== CCDC3 Coiled-coil domain-containing protein 3 in Homo sapiens ==

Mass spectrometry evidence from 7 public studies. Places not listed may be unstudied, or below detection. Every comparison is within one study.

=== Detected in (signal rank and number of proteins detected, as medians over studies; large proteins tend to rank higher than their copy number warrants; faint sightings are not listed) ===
* lens capsule	no. 320 of 680 (2 studies, 310 to 330)
* temporal artery	no. 1700 of 4200 (1 study)
* occipital artery	no. 2400 of 4200 (1 study)
* anterior lens capsule	no. 3100 of 5500 (1 study)
* cardiac organoids	no. 3900 of 6600 (1 study)
* lentoid bodies	no. 4600 of 8700 (1 study)
* COR-L24 cells	no. 4800 of 8500 (1 study)